## FIG4 Polyphosphoinositide phosphatase in Homo sapiens

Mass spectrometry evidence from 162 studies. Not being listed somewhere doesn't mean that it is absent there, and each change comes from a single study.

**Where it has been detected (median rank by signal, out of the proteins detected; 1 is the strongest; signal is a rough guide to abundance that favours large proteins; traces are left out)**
OVCAR-8 cells — rank 300 of 6000 (1 study)
H4 cells — rank 1600 of 5100 (1 study)
adipose-derived stem cells — rank 1500 of 3100 (1 study)
cerebellum — rank 2100 of 3800 (1 study)
NCI-H660 cells — rank 3400 of 9500 (1 study)
midbrain organoids — rank 2800 of 6300 (1 study)
monocyte-derived macrophages — rank 2700 of 5700 (4 studies, 1500 to 3800)
blood — rank 2200 of 3400 (1 study)
lung microvascular endothelial cells — rank 2600 of 4600 (1 study)
BT-20 cells — rank 3500 of 8100 (1 study)
iPSC-derived retinal pigment epithelium — rank 3400 of 7600 (1 study)
cerebral cortex — rank 2900 of 5200 (2 studies, 1600 to 4100)
iPSC-derived neuronal cells — rank 3500 of 7600 (1 study)
RCC4 cells — rank 3200 of 6300 (1 study)
T-REx-293 cells — rank 3800 of 8900 (1 study)
D283 Med cells — rank 4000 of 9600 (1 study)
skin-derived mast cells — rank 2700 of 4100 (1 study)
CA1 region of hippocampus — rank 3100 of 5300 (1 study)
prefrontal cortex — rank 3900 of 8500 (1 study)
myocardium — rank 3300 of 6000 (1 study)
brain — rank 3400 of 6300 (1 study)
U-87 MG cells — rank 3800 of 7900 (2 studies, 3100 to 4600)
THP-1 macrophages (Homo sapiens with Vaccinia virus) — rank 3700 of 7200 (1 study)
induced neurons — rank 4000 of 8100 (2 studies, 4000 to 4100)
OPM-2 cells — rank 4100 of 8100 (1 study)
A549 cells (Homo sapiens with Influenza A virus) — rank 4200 of 8800 (2 studies, 4000 to 4500)
microglia — rank 3900 of 7200 (1 study)
heart left ventricle — rank 3700 of 6800 (2 studies, 3000 to 4500)
iPSC-derived cortical neurons — rank 3100 of 4600 (1 study)
cultured adipocytes — rank 3600 of 6000 (1 study)
ARPE-19 cells — rank 4200 of 8300 (1 study)
A549 cells — rank 4500 of 9300 (3 studies, 3600 to 6200)
blood neutrophils — rank 3300 of 5000 (1 study)
Hs 578T cells — rank 3500 of 5500 (1 study)
mesangial cells — rank 3900 of 6800 (1 study)
iPSC-derived macrophages — rank 4000 of 7200 (2 studies, 3000 to 5000)
THP-1 macrophages — rank 3800 of 6300 (2 studies)
LNCaP cells — rank 4500 of 8800 (1 study)
LS180 cells — rank 5000 of 11000 (1 study)
HFFF-TERT fibroblasts (Homo sapiens with human cytomegalovirus) — rank 3600 of 5800 (1 study)
cortical organoids — rank 3700 of 6100 (1 study)
SH-SY5Y cells — rank 4700 of 9400 (4 studies, 82 to 5500)
IMR-90 cells — rank 4200 of 7500 (1 study)
MM.1S cells — rank 4200 of 7600 (2 studies, 4100 to 4400)
iPSC-derived neurons — rank 4400 of 8100 (3 studies, 2900 to 5100)
retinal pigment epithelium — rank 4100 of 7100 (1 study)
iPSC-derived neural cells — rank 4500 of 8300 (1 study)
K562 cells — rank 4400 of 8100 (3 studies, 4300 to 5200)
1321N1 cells — rank 5200 of 11000 (1 study)
patient-derived tumoroids — rank 4100 of 6600 (1 study)
SUM159PT cells — rank 4100 of 6400 (1 study)
iPSC-derived dopaminergic neurons — rank 4800 of 8800 (1 study)
NALM-6 cells — rank 4600 of 8100 (1 study)
head and neck squamous cell carcinoma tumor — rank 4900 of 9200 (1 study)
HFFF-TERT fibroblasts — rank 4300 of 7000 (1 study)
SK-MEL-28 cells — rank 5300 of 11000 (1 study)
HFFF-TERT fibroblasts (Homo sapiens with Human betaherpesvirus 5) — rank 4500 of 7800 (1 study)
adrenal gland — rank 4100 of 6300 (1 study)
colon goblet cells — rank 4200 of 6800 (1 study)
lung — rank 5100 of 9800 (2 studies, 4900 to 5300)
renal proximal tubular epithelial cells — rank 4100 of 6400 (1 study)
HFFF-TERT fibroblasts (Homo sapiens with Vaccinia virus) — rank 4400 of 7200 (1 study)
PC-3 cells — rank 4900 of 9000 (1 study)
renal proximal tubular epithelial cells (Homo sapiens with BK polyomavirus) — rank 4200 of 6400 (1 study)
iPSC-derived myoblasts — rank 4000 of 5700 (1 study)
SW620 cells — rank 4300 of 6800 (3 studies, 4300 to 4800)
SK-MEL-2 cells — rank 4300 of 6600 (1 study)
KM12 cells — rank 4400 of 6700 (1 study)
dermal fibroblasts — rank 4300 of 6400 (3 studies, 2500 to 4500)
SW1463 cells — rank 5000 of 8600 (1 study)
pancreatic tumor — rank 4900 of 8200 (2 studies, 4600 to 5200)
MDA-MB-231 cells — rank 4800 of 7700 (5 studies, 3100 to 5400)
RKO cells — rank 4500 of 7000 (1 study)
embryonic stem cells — rank 5200 of 9300 (2 studies, 4600 to 5900)
valve interstitial cells — rank 4800 of 7600 (1 study)
hESC-derived organoids — rank 4700 of 7200 (1 study)
choroid plexus organoids — rank 4400 of 6300 (1 study)
umbilical vein endothelial cells — rank 4500 of 6500 (1 study)
MDA-MB-468 cells — rank 5800 of 11000 (1 study)
induced pluripotent stem cells — rank 5000 of 8000 (5 studies, 2300 to 5300)
TIG-3 cells — rank 4600 of 6700 (1 study)
HT-29 cells — rank 5200 of 8600 (2 studies, 4400 to 6100)
HCT116 cells — rank 5600 of 9700 (2 studies, 5300 to 5900)
GSC456 glioblastoma stem cells — rank 4800 of 7000 (1 study)
exocrine pancreas — rank 4700 of 6700 (1 study)
colon organoids — rank 4900 of 7500 (1 study)
A549-hACE2 cells — rank 4700 of 6700 (1 study)
mesenchymal stem cells — rank 5000 of 7500 (1 study)
HepG2 cells — rank 5400 of 8900 (2 studies, 5100 to 5800)
PSN1 cells — rank 5400 of 8900 (1 study)
pancreatic neuroendocrine neoplasm — rank 4800 of 7000 (1 study)
HaCaT cells — rank 5500 of 9000 (2 studies, 4400 to 6600)
synovial membrane — rank 4900 of 7000 (1 study)
LS1034 cells — rank 5200 of 7900 (1 study)
foreskin fibroblasts — rank 5600 of 9000 (1 study)
LX-2 cells — rank 5000 of 7300 (2 studies, 5000 to 5100)
kidney tubular epithelial cells — rank 5700 of 9200 (1 study)
Jurkat cells — rank 5200 of 7700 (3 studies, 4200 to 5600)
medulloblastoma — rank 5400 of 8200 (1 study)
MIA PaCa-2 cells — rank 5500 of 8600 (1 study)
HEK293T cells — rank 5400 of 8100 (6 studies, 3400 to 6300)
medulloblastoma tumor — rank 5500 of 8300 (1 study)
HMy2.C1R cells — rank 5300 of 7700 (1 study)
HEK293 Flp-In cells — rank 5600 of 8400 (1 study)
iPSC-derived cardiomyocytes — rank 5600 of 8600 (2 studies, 4300 to 7000)
TT cells — rank 5500 of 8100 (1 study)
HEK293 cells — rank 5700 of 8700 (5 studies, 3000 to 6200)
embryoid bodies — rank 6000 of 9500 (1 study)
Huh7 cells — rank 6300 of 10000 (2 studies, 6300 to 6400)
SW480 cells — rank 5800 of 8500 (1 study)
HT-1080 cells — rank 5900 of 8900 (1 study)
Merkel cell carcinoma xenograft tumor (Homo sapiens with Mus musculus) — rank 6600 of 11000 (1 study)
DLD-1 cells — rank 6300 of 9300 (2 studies, 5900 to 6600)

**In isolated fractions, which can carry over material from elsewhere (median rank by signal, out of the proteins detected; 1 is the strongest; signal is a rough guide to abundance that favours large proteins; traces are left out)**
HEK293T cells, microsomes — rank 1200 of 5600 (1 study)

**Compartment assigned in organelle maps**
nucleus (UniProt gives endosome membrane) — U2OS cells, Flp-In 293 cells
cytosol (UniProt gives endosome membrane) — NCI-H2009 cells
cytosol, including cytoskeleton (UniProt gives endosome membrane) — U251 cells
lysosome — HEK293 cells

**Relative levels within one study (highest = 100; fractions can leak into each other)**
pleura cancer cell lines 100, kidney cancer cell lines 49, pancreas cancer cell lines 48, skin cancer cell lines 48, down to bone cancer cell lines 31
HCC70 cells 100, HCC1937 cells 71, MCF7 cells 66, HCC1954 cells 64, down to HCC1569 cells 47
fractions of HEK293T cells: microsomes 100, SEC61b-positive ER membrane vesicles 28, whole 16

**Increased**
SARS-CoV-2 infection (24 h) vs mock, in human Calu-3 cells: 1.3x (n=3)
cortical organoids (IDMA medium) vs undifferentiated iPSCs, in 10-week cortical organoids differentiated from human induced pluripotent stem cells vs human induced pluripotent stem cells (UCLiOO017-A-1 line): 1.8x (n=3)
embryoid bodies vs iPSCs, in embryoid bodies differentiated from human hi12 iPSCs vs human hi12 induced pluripotent stem cells: 1.9x (n=3)
neoplastic parenchyma vs histologically healthy acinar parenchyma, in microdissected parenchymal regions of pancreas from pancreatic ductal adenocarcinoma patients: 2x (n=9)
ATP5F1B knockout vs wild type, in human HEK293 cells: quantified only in ATP5F1B KO (n=3)
hypoxia (1% O2, 1 week) vs normoxia (21% O2), in human HEK293 wild-type cells: 1.5x (n=3)
HBO1 overexpression vs empty vector, in human HEK293T cells: quantified only in HBO1 overexpression (n=3)
Ngn2-induced neurons (18 days) vs hiPSCs, in human hiPSC-derived Ngn2-induced neurons vs human hiPSCs: 7x (n=2)
day 8 vs day 0 of neuronal differentiation, in H9 human embryonic stem cells differentiating into induced neurons by NGN2 induction: 1.3x (n=2)
day 10 vs day 0 of neuronal differentiation, in H9 human embryonic stem cells differentiating into induced neurons by NGN2 induction: 1.4x (n=2)
day 12 vs day 0 of neuronal differentiation, in H9 human embryonic stem cells differentiating into induced neurons by NGN2 induction: 1.4x (n=2)
day 7 of neuronal induction vs undifferentiated iPSCs, in human iPSC-derived cells carrying doxycycline-inducible NGN2, cultured feeder-free: 2.1x (n=3)
day 14 of neuronal induction vs undifferentiated iPSCs, in human iPSC-derived cells carrying doxycycline-inducible NGN2, cultured feeder-free: 2.8x (n=3)
day 28 of neuronal differentiation vs undifferentiated iPSCs, in human KOLF2.1J iPSCs differentiated into neurons in culture: 1.7x (n=5)
LIN28A overexpression vs empty vector, in human K562 cells stably transduced with a lentiviral vector: 1.4x (n=3)
long-term estrogen-deprived (LTED) cells in their own estrogen-free medium vs parental cells in normal medium, in human MCF7 breast cancer cells: 1.6x (n=3)
long-term estrogen deprivation vs parental regular medium, in human MCF7 breast cancer cells: 1.6x (n=3)
day 3 vs day 0 of neuronal induction, 2D culture, in human ReNcell neural stem cells differentiated into neurons: 1.6x (n=2)
day 8 vs day 0 of neuronal induction, 2D culture, in human ReNcell neural stem cells differentiated into neurons: 2x (n=2)
day 18 vs day 0 of neuronal induction, 2D culture, in human ReNcell neural stem cells differentiated into neurons: 2.3x (n=2)
day 8 vs day 0 of neuronal induction, 3D culture, in human ReNcell neural stem cells differentiated into neurons: 1.8x (n=2)
day 18 vs day 0 of neuronal induction, 3D culture, in human ReNcell neural stem cells differentiated into neurons: 2.2x (n=2)
differentiation for 10 days vs undifferentiated, wild type, in human SH-SY5Y neuroblastoma cells: 1.7x (n=3)
SW620 vs SW480 cells, in human SW620 colorectal adenocarcinoma cells vs human SW480 colorectal adenocarcinoma cells: 1.9x (n=3)
doxycycline-induced EWSR1-FLI1 knockdown vs untreated, in human TC-32 Ewing sarcoma cells with doxycycline-inducible EWSR1-FLI1 shRNA: 1.8x (n=3)
PMA-differentiated M0 macrophages vs undifferentiated THP-1 monocytes, in PMA-differentiated human THP-1 macrophages vs human THP-1 cells: 2.7x (n=3)
2% DMSO vs N2B27 medium without DMSO, in human naive pluripotent stem cells differentiated in 2D culture toward trophectoderm: 1.7x

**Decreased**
EBV infection (2 days) vs uninfected, in primary B cells isolated from human peripheral blood and cultured: 1.3x (n=3)
EBV infection (4 days) vs uninfected, in primary B cells isolated from human peripheral blood and cultured: 1.5x (n=3)
alpha variant SARS-CoV-2 (7 days) vs not infected, in human Calu-3 lung adenocarcinoma cells: 1.4x (n=3)
iPSC 201B7 vs parental dermal fibroblasts, in human induced pluripotent stem cells 201B7 vs human dermal fibroblasts HDF1388 in culture: 1.6x (n=3)
day 7 of differentiation vs day 0 iPSCs, in human Ff-I01 iPSCs differentiated into hepatocyte-like cells in 2D culture: 1.4x (n=3)
chronic BRAF-inhibitor resistant vs parental, both DMSO-treated, in human K029A melanoma cells: 1.4x (n=3)
CAF-induced MDSC vs immature dendritic cells, in monocyte-derived myeloid cells from healthy human blood donors: 1.5x (n=3)
wheldone (1 µM, 24 h) vs DMSO, in human OV231 ovarian cancer cells: 2.3x (n=3)
48 h after enzymatic dissociation vs undissociated monolayer, in human induced pluripotent stem cell-derived retinal pigment epithelium monolayers: 1.4x (n=3)

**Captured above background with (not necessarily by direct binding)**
Fig4-BirA BioID vs BirA alone, in streptavidin pull-downs from human 293T cells: quantified only in Fig4 BioID (n=3)
wild-type ZFP36L1-APEX2 pull-down vs GFP-APEX2 control, in streptavidin pull-downs of APEX2-labelled proteins from human HEK293T cells expressing APEX2 fusion constructs: 2.3x (n=3)
3D spheres enriched for cancer stem cells vs adherent 2D culture, in primary high-grade serous ovarian cancer cells derived from patient ascites and cultured ex vivo: 2.2x (n=10)

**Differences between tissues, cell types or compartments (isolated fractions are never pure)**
late vs early endosomes, infected without amphotericin B, in Homo sapiens A549 cells: 2.1x higher (n=3)
nucleus vs cytosol, resting cells, in Homo sapiens CD4+ T cells: 2x lower (n=3)
membrane/organelle fraction vs cytosol, resting cells, in Homo sapiens CD4+ T cells: 2x lower (n=3)
microsomes vs cell lysate, in human HEK293T cells expressing cleavable epitope-tagged REEP5: 4.2x higher (n=3)
microsomes vs cell lysate, in human HEK293T cells expressing cleavable epitope-tagged SEC61b: 5.9x higher (n=3)

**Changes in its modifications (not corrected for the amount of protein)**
Y331 phosphorylation (Q92562): DYRK1B-SFB overexpression (doxycycline, 36 h) vs DYRK1B control line, in human RPE1 epithelial cells: 1.4x lower (n=2)